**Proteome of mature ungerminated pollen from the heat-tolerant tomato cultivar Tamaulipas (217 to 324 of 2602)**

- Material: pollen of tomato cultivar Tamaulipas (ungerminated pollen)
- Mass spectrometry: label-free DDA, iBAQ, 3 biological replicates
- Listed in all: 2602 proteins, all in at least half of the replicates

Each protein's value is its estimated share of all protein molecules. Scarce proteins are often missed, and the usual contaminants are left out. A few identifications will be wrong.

Gene or accession,Protein id,Description,Matched species,Amount (ppm)
Solyc05g005710.4.1spermidinesynthase,Solyc05g005710.4.1spermidinesynthase,"Solyc05g005710.4.1 spermidine synthase,Pfam:PF01564",,1100
B6TFF6,B6TFF6,Solyc10g078740.2.1 Enoyl-[acyl-carrier-protein] reductase,Zea mays,1000
B6SJA0,B6SJA0,Solyc05g053670.3.1 60S ribosomal protein L13a (AHRD V3.3 *** B6SJA0_MAIZE),Zea mays,1000
Solyc12g015860.2.1farnesylpyrophosphates,Solyc12g015860.2.1farnesylpyrophosphates,Solyc12g015860.2.1 farnesyl pyrophosphate synthase,,1000
Solyc06g010060.1.1Proteintransportprotei,Solyc06g010060.1.1Proteintransportprotei,Solyc06g010060.1.1 Protein transport protein Sec.1,,1000
T459_17586,A0A1U8FJH9,Solyc12g040510.2.1 Guanine nucleotide-binding protein subunit beta-like protein (AHRD V3.3 *** A0A1U8FJH9_CAPAN),Capsicum annuum,1000
CTI12_AA047330,A0A2U1QCK3,Solyc03g082660.3.1 Major facilitator superfamily protein (AHRD V3.3 *** A0A2U1QCK3_ARTAN),Artemisia annua,1000
Solyc06g074820.3.1tonoplastintrinsicprot,Solyc06g074820.3.1tonoplastintrinsicprot,Solyc06g074820.3.1 tonoplast intrinsic protein 1.1,,1000
A0A2G2XX03,A0A2G2XX03,"Solyc06g073900.3.1 Succinate dehydrogenase subunit 6, mitochondrial (AHRD V3.3 *** A0A2G2XX03_CAPAN)",Capsicum annuum,1000
A0A2G3BMF7,A0A2G3BMF7,Solyc12g011000.2.1 Citrate synthase (AHRD V3.3 *** A0A2G3BMF7_CAPCH),,1000
BVC80_9051g10,A0A200R9X0,Solyc05g050970.5.1 Transketolase (AHRD V3.11 *** tr,Macleaya cordata,1000
F4IGR3,F4IGR3,"Solyc11g067100.2.1 60S acidic ribosomal protein family (AHRD V3.3 *-* F4IGR3_ARATH),Pfam:PF00428",Arabidopsis thaliana,1000
CQW23_15208,A0A2G2WLL6,Solyc06g068710.3.1 40S ribosomal protein S27 (AHRD V3.3 *** A0A2G2WLL6_CAPBA),Capsicum baccatum,1000
A0A1U8FRG6,A0A1U8FRG6,"Solyc02g094470.3.1 Phosphate carrier protein, mitochondrial (AHRD V3.3 *** A0A1U8FRG6_CAPAN)",Capsicum annuum,1000
Solyc12g055760.2.1ATPsynthasesubunitepsi,Solyc12g055760.2.1ATPsynthasesubunitepsi,"Solyc12g055760.2.1 ATP synthase subunit epsilon, mitochondrial (AHRD V3.3 *** A0A2G3B3J0_CAPCH)",,990
NbTCTP,U3SXQ9,Solyc01g099780.3.1 Translationally controlled tumor protein (AHRD V3.3 *** U3SXQ9_NICBE),Nicotiana benthamiana,980
A0A2G3C8J0,A0A2G3C8J0,Solyc06g063090.4.1 Alanine aminotransferase 2 (AHRD V3.3 *** A0A2G3C8J0_CAPCH),,980
CQW23_12762,A0A2G2WTI6,Solyc05g052120.5.1 Pectinesterase (AHRD V3.11 *** tr,Capsicum baccatum,970
CQW23_20102,A0A2G2W7N8,Solyc01g097960.3.1 Late embryogenesis abundant protein D-34 (AHRD V3.3 *** A0A2G2W7N8_CAPBA),Capsicum baccatum,970
T459_19665,A0A2G2Z2E6,Solyc07g009330.5.1 60S acidic ribosomal protein P3 (AHRD V3.11 *** tr,Capsicum annuum,960
A0A1U8E2F1,A0A1U8E2F1,Solyc12g006830.2.1 Histone H2A (AHRD V3.3 *** A0A1U8E2F1_CAPAN),Capsicum annuum,960
Solyc08g008210.3.1vacuolarprotonATPasesu,Solyc08g008210.3.1vacuolarprotonATPasesu,Solyc08g008210.3.1 vacuolar proton ATPase subunit E,,960
HSP90,A0A0A7LYT2,Solyc04g081570.3.1 Heat shock protein 90 (AHRD V3.3 *-* A0A0A7LYT2_ALBBR),Albuca bracteata,950
T459_25669,A0A1U8E731,Solyc10g086460.2.1 Actin (AHRD V3.3 *** A0A1U8E731_CAPAN),Capsicum annuum,950
A0A2U1Q2I1,A0A2U1Q2I1,"Solyc05g005510.3.1 Nucleic acid-binding, OB-fold protein (AHRD V3.3 *** A0A2U1Q2I1_ARTAN)",Artemisia annua,940
T459_10368,A0A1U8G3N2,Solyc03g115360.3.1 40S ribosomal protein S19 (AHRD V3.3 *** A0A1U8G3N2_CAPAN),Capsicum annuum,940
Solyc08g082820.4.1TOMBIPGRBCTomatoBiP(bi,Solyc08g082820.4.1TOMBIPGRBCTomatoBiP(bi,Solyc08g082820.4.1 TOMBIPGRBC Tomato BiP (binding protein)/grp78,,940
KFL_010920020,A0A1Y1ITM0,Solyc07g043550.3.1 UDP-glucose 4-epimerase (AHRD V3.3 *** A0A1Y1ITM0_KLENI),Klebsormidium nitens,940
Solyc09g008280.2.1S-adenosyl-L-methionin,Solyc09g008280.2.1S-adenosyl-L-methionin,Solyc09g008280.2.1 S-adenosyl-L-methionine synthetase Z24743,,930
A0A0C5B288,A0A0C5B288,Solyc00g500302.1.1 ATPase subunit 4 (AHRD V3.3 *** A0A0C5B288_HYONI),Hyoscyamus niger,930
T459_19754,A0A2G2Z2H7,Solyc07g032100.3.1 Coatomer subunit alpha (AHRD V3.3 *** A0A2G2Z2H7_CAPAN),Capsicum annuum,920
Solyc06g072770.3.1Bindingpartnerofacd.1,Solyc06g072770.3.1Bindingpartnerofacd.1,Solyc06g072770.3.1 Binding partner of acd.1,,920
T459_32868,A0A1U8H4G8,Solyc06g071720.1.1 60S ribosomal protein L27a (AHRD V3.3 *** A0A1U8H4G8_CAPAN),Capsicum annuum,920
CTI12_AA399300,A0A2U1MB89,Solyc08g013740.4.1 S-adenosyl-L-methionine-dependent methyltransferases superfamily protein (AHRD V3.3 *** A0A2U1MB89_ARTAN),Artemisia annua,910
T459_33318,A0A2G2XZA6,Solyc01g098000.3.1 Elongation factor 1-delta (AHRD V3.3 *** A0A2G2XZA6_CAPAN),Capsicum annuum,910
BVC80_1837g135,A0A200R3N5,Solyc06g068700.4.1 Calreticulin/calnexin (AHRD V3.3 *** A0A200R3N5_9MAGN),Macleaya cordata,910
CTI12_AA076830,A0A2U1Q460,Solyc03g006270.3.1 RAB GTPase (AHRD V3.3 *** A0A2U1Q460_ARTAN),Artemisia annua,900
A0A2G3BZK6,A0A2G3BZK6,Solyc07g043360.1.1 60S ribosomal protein L27 (AHRD V3.3 *** A0A2G3BZK6_CAPCH),,900
Y958_20265,A0A248JWT1,Solyc11g011470.2.1 NADH-quinone oxidoreductase (AHRD V3.3 *** A0A248JWT1_9PROT),Nitrospirillum viridazoti,900
A0A1Q3CAG2,A0A1Q3CAG2,"Solyc02g094440.4.1 Translocon-associated protein subunit beta (AHRD V3.3 *** A0A1Q3CAG2_CEPFO),Pfam:PF05753",Cephalotus follicularis,890
Solyc11g068510.2.1copperionbindingprotei,Solyc11g068510.2.1copperionbindingprotei,Solyc11g068510.2.1 copper ion binding protein (AHRD V3.3 *** AT2G27730.4),,890
T459_18710,A0A1U8HER3,Solyc07g006790.3.1 Acetyltransferase component of pyruvate dehydrogenase complex (AHRD V3.3 *** A0A1U8HER3_CAPAN),Capsicum annuum,880
G5DXR5,G5DXR5,Solyc04g011400.3.1 UDP-glucuronic acid decarboxylase (AHRD V3.3 *** G5DXR5_SILLA),Silene latifolia,880
T459_29003,A0A1U8F6X5,Solyc05g056390.2.1 10 kDa chaperonin (AHRD V3.3 *** A0A1U8F6X5_CAPAN),Capsicum annuum,870
CTI12_AA103010,A0A2U1PWQ7,Solyc02g084670.5.1 S-adenosyl-L-methionine-dependent methyltransferases superfamily protein (AHRD V3.11 *** tr,Artemisia annua,870
LOC100282948,B6TD54,Solyc05g005160.3.1 ATP-citrate synthase (AHRD V3.3 *** B6TD54_MAIZE),Zea mays,870
A0A2G2ZPD5,A0A2G2ZPD5,Solyc04g074300.3.1 40S ribosomal protein S2 (AHRD V3.3 *** A0A2G2ZPD5_CAPAN),Capsicum annuum,870
T459_00817,A0A1U8GRH5,Solyc08g077180.3.1 Pyruvate kinase (AHRD V3.3 *** A0A1U8GRH5_CAPAN),Capsicum annuum,870
Solyc12g056120.1.16-phosphogluconatedehy,Solyc12g056120.1.16-phosphogluconatedehy,"Solyc12g056120.1.1 6-phosphogluconate dehydrogenase, decarboxylating (AHRD V3.3 *** A0A2G3B307_CAPCH)",,860
CQW23_05939,A0A2G2XIY2,Solyc02g088690.5.1 UDP-glucose 6-dehydrogenase (AHRD V3.11 *** tr,Capsicum baccatum,860
T459_12590,A0A1U8GKR6,Solyc04g072660.4.1 60S ribosomal protein L30 (AHRD V3.3 *** A0A1U8GKR6_CAPAN),Capsicum annuum,860
T459_04788,A0A1U8FTH1,Solyc02g067450.4.1 Pectate lyase (AHRD V3.3 *** A0A1U8FTH1_CAPAN),Capsicum annuum,860
CQW23_11067,A0A2G2X1I6,Solyc04g082460.4.1 Catalase (AHRD V3.3 *** A0A2G2X1I6_CAPBA),Capsicum baccatum,850
RAN,A0A1Y0K2B8,Solyc05g053940.3.1 Ras-related small GTP-binding protein (AHRD V3.3 *** A0A1Y0K2B8_9ROSI),Hibiscus cannabinus,850
CQW23_19335,A0A2G2W5G8,Solyc08g041870.3.1 Aspartate aminotransferase (AHRD V3.3 *** A0A2G2W5G8_CAPBA),Capsicum baccatum,840
A0A2K3LB43,A0A2K3LB43,Solyc09g008800.3.1 60S ribosomal protein l24-like (AHRD V3.3 *** A0A2K3LB43_TRIPR),Trifolium pratense,840
A0A1U8FJI2,A0A1U8FJI2,Solyc09g091520.2.1 60S acidic ribosomal protein P0 (AHRD V3.3 *** A0A2G3CRU5_CAPCH),Capsicum annuum,830
Solyc12g044910.2.1copz2nonclathrincoatpr,Solyc12g044910.2.1copz2nonclathrincoatpr,Solyc12g044910.2.1 copz2 nonclathrin coat protein zeta2-COP,,830
T459_12847,A0A2G2ZR28,Solyc04g076790.3.1 Serine hydroxymethyltransferase (AHRD V3.3 *** A0A2G2ZR28_CAPAN),Capsicum annuum,830
CTI12_AA255250,A0A2U1NEY8,Solyc03g120750.3.1 Ras-related protein (AHRD V3.3 *** A0A2U1NEY8_ARTAN),Artemisia annua,820
T459_10596,A0A1U8FUZ6,Solyc03g117490.5.1 Glycerol kinase (AHRD V3.11 *** tr,Capsicum annuum,810
L195_g001023,A0A2K3NNI2,Solyc09g064450.3.1 NADH dehydrogenase (AHRD V3.3 *** A0A2K3NNI2_TRIPR),Trifolium pratense,800
Solyc12g010040.2.1leucineaminopeptidaseA,Solyc12g010040.2.1leucineaminopeptidaseA,Solyc12g010040.2.1 leucine aminopeptidase A,,800
A0A2G3AYC3,A0A2G3AYC3,Solyc01g008330.5.1 Biotin carboxylase (AHRD V3.11 *** tr,,790
CQW23_01803,A0A2G2XPN6,Solyc01g049650.4.1 Pyruvate kinase (AHRD V3.11 *** tr,Capsicum baccatum,790
LOC109014351,A0A2I4H863,Solyc06g082870.4.1 60S ribosomal protein L5 (AHRD V3.3 *** A0A2I4H863_9ROSI),Juglans regia,790
nad7,A0A0C5B9X5,Solyc00g500184.1.1 NADH dehydrogenase subunit 7 (AHRD V3.3 *** A0A0C5B9X5_9SOLA),Nicotiana tabacum/Hyoscyamus,790
A0A2G3DBH4,A0A2G3DBH4,Solyc08g080170.3.1 3-hydroxy-3-methylglutaryl coenzyme A synthase (AHRD V3.3 *** A0A2G3DBH4_CAPCH),,780
At1g22520,F4I1E5,Solyc11g027870.2.1 MICOS complex subunit Mic10-like protein (DUF543) (AHRD V3.3 *** F4I1E5_ARATH),Arabidopsis thaliana,780
BVC80_8989g32,A0A200Q8I2,Solyc03g119820.1.1 Oleosin (AHRD V3.3 *** A0A200Q8I2_9MAGN),Macleaya cordata,770
A0A2G3CLB1,A0A2G3CLB1,Solyc06g064630.3.1 Ribosomal protein L15 (AHRD V3.3 *** A0A2G3CLB1_CAPCH),,770
Solyc10g081660.2.1sucrosephosphataseAF49,Solyc10g081660.2.1sucrosephosphataseAF49,Solyc10g081660.2.1 sucrose phosphatase AF493563,,770
PGPS/D8,Q9ZTN1,Solyc10g045580.1.1 Cytochrome c oxidase subunit 5C (AHRD V3.3 *** Q9ZTN1_PETHY),Petunia hybrida,760
T459_21699,A0A1U8DSJ1,Solyc08g068330.4.1 Aspartate aminotransferase (AHRD V3.11 *** tr,Capsicum annuum,760
A0A2G3CAK1,A0A2G3CAK1,Solyc06g073300.1.1 60S ribosomal protein L27 (AHRD V3.3 *** A0A2G3CAK1_CAPCH),,760
A0A2G3B0E0,A0A2G3B0E0,Solyc11g008680.2.1 Acyl-[acyl-carrier-protein] desaturase (AHRD V3.3 *** A0A2G3B0E0_CAPCH),,760
CTI12_AA389650,A0A2U1MED4,Solyc09g090190.3.1 S-adenosyl-L-methionine-dependent methyltransferases superfamily protein (AHRD V3.3 *** A0A2U1MED4_ARTAN),Artemisia annua,750
MQD19.19,Q9FG81,Solyc02g078500.2.1 Aluminum induced protein with YGL and LRDR motifs (AHRD V3.3 *** Q9FG81_ARATH),Arabidopsis thaliana,740
CTI12_AA505910,A0A2U1LC37,Solyc02g082750.4.1 Phosphoinositide phosphatase family protein (AHRD V3.3 *** A0A2U1LC37_ARTAN),Artemisia annua,740
Solyc11g011340.2.1cultivarRioGrandeELI3,Solyc11g011340.2.1cultivarRioGrandeELI3,Solyc11g011340.2.1 cultivar Rio Grande ELI3,,740
T459_16875,A0A1U8GVQ2,Solyc06g060290.4.1 Protein disulfide-isomerase (AHRD V3.3 *** A0A1U8GVQ2_CAPAN),Capsicum annuum,740
Solyc09g009020.3.1enolase,Solyc09g009020.3.1enolase,Solyc09g009020.3.1 enolase,,740
CQW23_22133,A0A2G2VZZ7,Solyc09g073000.3.1 Elongation factor Tu (AHRD V3.3 *** A0A2G2VZZ7_CAPBA),Capsicum baccatum,730
A0A1U8HES8,A0A1U8HES8,Solyc01g011000.3.1 Eukaryotic translation initiation factor 5A (AHRD V3.3 *** A0A1U8HES8_CAPAN),Capsicum annuum,730
CQW23_15293,A0A2G2WLM3,Solyc06g068960.1.1 Calcium-binding allergen Ole e 8 (AHRD V3.3 *** A0A2G2WLM3_CAPBA),Capsicum baccatum,730
P5CS,A0A0U1XEG4,Solyc06g019170.3.1 Delta-1-pyrroline-5-carboxylate synthase (AHRD V3.3 *** A0A0U1XEG4_LYCCN),Lycium chinense,720
L195_g031109,A0A2K3L9G4,Solyc12g017520.2.1 Late embryogenesis abundant protein (AHRD V3.11 *-* tr,Trifolium pratense,720
Os10g0462900,Q8H903,Solyc05g053470.3.1 60 kDa chaperonin (AHRD V3.3 *** Q8H903_ORYSJ),Oryza sativa,720
A0A2G2YJ75,A0A2G2YJ75,"Solyc08g069110.3.1 UDP-glucose 4,6-dehydratase (AHRD V3.3 *** A0A2G2YJ75_CAPAN)",Capsicum annuum,720
CTI12_AA476570,A0A2U1LMA8,Solyc03g118710.3.1 Calcium-dependent lipid-binding (CaLB domain) family protein (AHRD V3.3 *** A0A2U1LMA8_ARTAN),Artemisia annua,710
Solyc05g023800.3.1Ranprotein/TC4protein1,Solyc05g023800.3.1Ranprotein/TC4protein1,Solyc05g023800.3.1 Ran protein/TC4 protein 1,,710
A0A2K3L7L1,A0A2K3L7L1,"Solyc09g065830.4.1 NADH dehydrogenase (AHRD V3.3 *** A0A2K3L7L1_TRIPR),Pfam:PF01257",Trifolium pratense,700
Solyc09g009930.2.1Unknownprotein,Solyc09g009930.2.1Unknownprotein,Solyc09g009930.2.1 Unknown protein,,700
A0A2G3CQY1,A0A2G3CQY1,Solyc04g080980.2.1 Coatomer subunit alpha (AHRD V3.3 *** A0A2G3CQY1_CAPCH),,700
nad9,A0A290WKX8,Solyc00g019950.2.1 NADH dehydrogenase subunit 9 (AHRD V3.11 *** tr,Solanum lycopersicum,700
A0A200R495,A0A200R495,"Solyc03g111200.3.1 Adenylate kinase (AHRD V3.3 *** A0A200R495_9MAGN),Pfam:PF00406",Macleaya cordata,690
Solyc03g121070.3.1hexokinase,Solyc03g121070.3.1hexokinase,Solyc03g121070.3.1 hexokinase,,690
A0A2G3CHN6,A0A2G3CHN6,Solyc05g052800.3.1 60S ribosomal protein L35a-3 (AHRD V3.3 *** A0A2G3CHN6_CAPCH),,690
Solyc12g035710.2.1DUF.1,Solyc12g035710.2.1DUF.1,Solyc12g035710.2.1 DUF.1,,690
T459_23235,A0A1U8GZ07,Solyc05g052110.3.1 Pectinesterase (AHRD V3.3 *** A0A1U8GZ07_CAPAN),Capsicum annuum,680
A0A2K3PGD6,A0A2K3PGD6,"Solyc04g051200.2.1 Alpha-1,4-glucan-protein synthase (AHRD V3.3 *** A0A2K3PGD6_TRIPR)",Trifolium pratense,680
CFOL_v3_29403,A0A1Q3D0F6,Solyc01g109540.4.1 Coatomer subunit gamma (AHRD V3.3 *** A0A1Q3D0F6_CEPFO),Cephalotus follicularis,670
CQW23_30123,A0A2G2VBG4,Solyc02g080810.3.1 Aminomethyltransferase (AHRD V3.3 *** A0A2G2VBG4_CAPBA),Capsicum baccatum,670
CQW23_20411,A0A2G2W8M4,Solyc01g103480.3.1 Coatomer subunit delta (AHRD V3.3 *** A0A2G2W8M4_CAPBA),Capsicum baccatum,660
A0A2G3BCA8,A0A2G3BCA8,Solyc10g005510.3.1 Glyceraldehyde-3-phosphate dehydrogenase (AHRD V3.3 *** A0A2G3BCA8_CAPCH),,660
Solyc03g031483.1.1Fruit-specificprotein(,Solyc03g031483.1.1Fruit-specificprotein(,Solyc03g031483.1.1 Fruit-specific protein (AHRD V3.3 -** FSPM_SOLLC),,660
CQW23_05256,A0A2G2XH12,Solyc02g092450.3.1 Calcium-transporting ATPase (AHRD V3.3 *** A0A2G2XH12_CAPBA),Capsicum baccatum,660
A0A2G2YLQ5,A0A2G2YLQ5,"Solyc10g085640.1.1 Beta-fructofuranosidase, insoluble isoenzyme CWINV2 (AHRD V3.3 *** A0A2G2YLQ5_CAPAN)",Capsicum annuum,650